# UDP-glucose 6-dehydrogenase (sgl), Drosophila melanogaster [O02373]

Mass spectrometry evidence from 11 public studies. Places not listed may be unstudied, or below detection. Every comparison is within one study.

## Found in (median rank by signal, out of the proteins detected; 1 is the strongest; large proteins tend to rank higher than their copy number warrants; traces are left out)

- S2R+ cells | rank 510 of 4200 (1 study)
- S2 cells | rank 440 of 1400 (1 study)
- midgut | rank 490 of 1400 (3 studies, 400 to 710)
- S2 cells (Drosophila melanogaster with Cricket paralysis virus) | rank 480 of 1400 (1 study)
- larva | rank 2700 of 5100 (2 studies, 2500 to 2800)
- head | rank 2900 of 5800 (2 studies, 2300 to 3400)
- prepupa | rank 3400 of 6900 (1 study)

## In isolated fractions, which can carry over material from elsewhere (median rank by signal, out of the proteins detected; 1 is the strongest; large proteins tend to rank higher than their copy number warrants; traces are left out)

- L2-4 cells, cytoplasm | rank 220 of 3300 (1 study)
- L2-4 cells, membranes | rank 330 of 3900 (1 study)
- L2-4 cells, soluble nuclear extract | rank 470 of 3800 (1 study)
- L2-4 cells, chromatin | rank 520 of 3400 (1 study)

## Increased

- POLγ exonuclease-deficient mtDNA mutator vs tamas wild-type control, in fat body of third instar Drosophila melanogaster larvae: 3.4× (n=4)
- P. entomophila infection (6 h) vs uninfected, in dissected guts of adult male Drosophila melanogaster: 1.5× (n=5)
- P. entomophila infection (16 h) vs uninfected, in dissected guts of adult male Drosophila melanogaster: 1.6× (n=5)
- P. entomophila infection (16 h) vs uninfected, in dissected guts of adult female Drosophila melanogaster: 2.1× (n=5)